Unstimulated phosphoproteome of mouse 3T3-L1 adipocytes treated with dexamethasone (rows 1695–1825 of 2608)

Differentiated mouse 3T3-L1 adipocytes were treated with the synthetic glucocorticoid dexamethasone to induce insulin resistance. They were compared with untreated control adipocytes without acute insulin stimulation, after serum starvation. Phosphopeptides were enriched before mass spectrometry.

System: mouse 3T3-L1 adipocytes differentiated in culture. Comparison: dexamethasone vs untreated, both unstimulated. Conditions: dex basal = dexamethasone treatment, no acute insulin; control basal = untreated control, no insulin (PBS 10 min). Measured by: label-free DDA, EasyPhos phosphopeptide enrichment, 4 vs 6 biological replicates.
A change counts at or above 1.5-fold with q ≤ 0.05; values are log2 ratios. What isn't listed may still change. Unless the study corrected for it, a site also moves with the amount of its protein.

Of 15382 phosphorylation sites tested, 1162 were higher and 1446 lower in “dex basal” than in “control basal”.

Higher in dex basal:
- Srrm1 S816 [Q52KI8]; +0.9
- Caskin2 S696 and/or S699 [Q8VHK1]; +0.9
- Nol8 S870 and/or S872 [Q3UHX0]; +0.9
- Ahctf1 S1381 [Q8CJF7]; +0.9
- Ptges3 S113 [Q9R0Q7]; +0.9
- Bcl9l S116 [Q67FY2]; +0.9
- Calcoco1 S563 [Q8CGU1]; +0.9
- Znrf2 S18 [Q71FD5]; +0.9
- Mef2d S192 [Q63943]; +0.9
- Son S1021 [Q9QX47]; +0.9
- Srrm1 T712 [Q52KI8]; +0.9
- Mff S131 [Q6PCP5]; +0.9
- Med1 T1217 [Q925J9]; +0.9
- Insr S1337 [P15208]; +0.9
- Mdc1 T444 [Q5PSV9]; +0.9
- Bclaf1 S198 [Q8K019]; +0.9
- Srrm2 S2042 and/or T2044 [Q8BTI8]; +0.8
- Rmdn3 S193 [Q3UJU9]; +0.8
- Cdk18 S14 [Q04899]; +0.8
- Mia2 S1117 [Q91ZV0]; +0.8
- Arhgdia Y27 [Q99PT1]; +0.8
- Kmt2c S1983 [Q8BRH4]; +0.8
- Ndrg1 S2 [Q62433]; +0.8
- Trafd1 S478 [Q3UDK1]; +0.8
- Snta1 S195 [Q61234]; +0.8
- Gas7 S108 [Q60780]; +0.8
- Fam13a S282 [Q8BGI4]; +0.8
- Pdzd8 S968 [B9EJ80]; +0.8
- Znf394 S130 [Q9Z1D9]; +0.8
- Zc3hc1 S406 [Q80YV2]; +0.8
- Mia2 S1228 [Q91ZV0]; +0.8
- Crebbp S120 [P45481]; +0.8
- Set S30 [Q9EQU5]; +0.8
- Cav2 S154 [Q9WVC3]; +0.8
- Thrap3 S695 [Q569Z6]; +0.8
- Grwd1 S119 and/or S122 [Q810D6]; +0.8
- Slx9 S38 [P58468]; +0.8
- Prrc2c S1516 [Q3TLH4]; +0.8
- Thrap3 S264 [Q569Z6]; +0.8
- Mast4 S1465 [Q811L6]; +0.8
- Plin1 S492 [Q8CGN5]; +0.8
- Trim47 S393 [Q8C0E3]; +0.8
- Sash1 S723 [P59808]; +0.8
- Taf3 S297 and/or S301 [Q5HZG4]; +0.8
- Dffa S314 [O54786]; +0.8
- Cfl1 S24 [P18760]; +0.8
- Gpatch8 S1039 [A2A6A1]; +0.8
- Col4a2 S1470 [P08122]; +0.8
- Lpin3 S218 [Q99PI4]; +0.8
- Rreb1 S175 [Q3UH06]; +0.8
- Hdgfl2 S628 [Q3UMU9]; +0.8
- Utrn S2213 [E9Q6R7]; +0.8
- Gpatch8 S1185 [A2A6A1]; +0.8
- Eif4ebp2 S65 [P70445]; +0.8
- Atp5f1a S521 [Q03265]; +0.8
- Pkp2 S155 [Q9CQ73]; +0.8
- Htatsf1 S621 [Q8BGC0]; +0.8
- Rangap1 S405 [P46061]; +0.8
- Dnttip2 Y253 [Q8R2M2]; +0.8
- Mdc1 S176 [Q5PSV9]; +0.8
- Brd4 S1048 [Q9ESU6]; +0.8
- Pcnp T139 [Q6P8I4]; +0.8
- Slirp T104 [Q9D8T7]; +0.8
- Lpin1 Y102 [Q91ZP3]; +0.8
- Taf15 S373 [Q8BQ46]; +0.8

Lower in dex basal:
- Ptpn14 S578 [Q62130]; -1.1
- Sipa1l3 S1538 [G3X9J0]; -1.1
- Rps6ka3 T365 [P18654]; -1.1
- Arhgef2 S940 [Q60875]; -1.1
- Mapk1 Y185 [P63085]; -1.1
- Rptor S863 [Q8K4Q0]; -1.1
- Alkbh3 S28 [Q8K1E6]; -1.1
- Immt S113 [Q8CAQ8]; -1.1
- Ahnak S3744 [E9Q616]; -1.1
- Dgat1 S20 [Q9Z2A7]; -1.1
- Rapgef2 S1079 [Q8CHG7]; -1.1
- Exosc5 S19 [Q9CRA8]; -1.0
- Apba1 S246 [B2RUJ5]; -1.0
- Ptpn14 S811 [Q62130]; -1.0
- Dst T2635 [Q91ZU6]; -1.0
- Apba1 S250 [B2RUJ5]; -1.0
- Micall2 S143 [Q3TN34]; -1.0
- Dnmbp T616 [Q6TXD4]; -1.0
- Ptch1 T1181 [Q61115]; -1.0
- Kif1b S1659 [Q60575]; -1.0
- H2ax S137 and/or S140 [P27661]; -1.0
- Map1s S462 [Q8C052]; -1.0
- Spag9 S815 [Q58A65]; -1.0
- Runx1t1 S390 [Q61909]; -1.0
- Anapc4 T781 [Q91W96]; -1.0
- Abcc1 S290 [O35379]; -1.0
- Kank2 S174 [Q8BX02]; -1.0
- Epb41l1 S648 [Q9Z2H5]; -1.0
- FAM120A S382 [Q6A0A9]; -1.0
- Myh10 S1956 [Q61879]; -1.0
- Map3k1 S915 [P53349]; -1.0
- Phldb2 S465 [Q8K1N2]; -1.0
- Slc16a1 S491 [P53986]; -1.0
- Ppfia1 S779 [B2RXQ2]; -1.0
- Twist1 S68 [P26687]; -1.0
- Tfe3 S551 [Q64092]; -1.0
- Usp9y S1609 [F8VPU6]; -1.0
- Trps1 S1085 [Q925H1]; -1.0
- Slc33a1 S42 [Q99J27]; -1.0
- Nf1 S2545 [Q04690]; -1.0
- Bag3 S270 and/or S274 [Q9JLV1]; -1.0
- Timm8a1 S96 [Q9WVA2]; -1.0
- Sort1 S819 [Q6PHU5]; -1.0
- Ptk7 S776 [Q8BKG3]; -1.0
- Uba1 S810 [Q02053]; -1.0
- Utp14b S554 [Q6EJB6]; -1.0
- Myo9b S1113 [Q9QY06]; -1.0
- Map1a S908 [Q9QYR6]; -1.0
- Epb41l1 S684 [Q9Z2H5]; -1.0
- Flna S1459 [Q8BTM8]; -1.0
- Tgoln1 S230 [Q62313]; -1.0
- Slc2a13 S629 and/or S634 [Q3UHK1]; -1.0
- Ranbp10 Y462 [Q6VN19]; -1.0
- Ppip5k1 S959 [A2ARP1]; -1.0
- Casp7 S16 [P97864]; -1.0
- Pgm1 S505 [Q9D0F9]; -1.0
- Mta1 S449 [Q8K4B0]; -1.0
- Pml S404 [Q60953]; -1.0
- Tnks1bp1 S178 [P58871]; -1.0
- Smarca5 S115 [Q91ZW3]; -1.0
- Csnk1e T362 [Q9JMK2]; -1.0
- Maco1 S332 [Q7TQE6]; -1.0
- Arhgef2 S931 [Q60875]; -1.0
- Fam91a1 S671 [Q3UVG3]; -1.0
- Dgkq S22 and/or S26 [Q6P5E8]; -1.0
- Htt S637 [P42859]; -1.0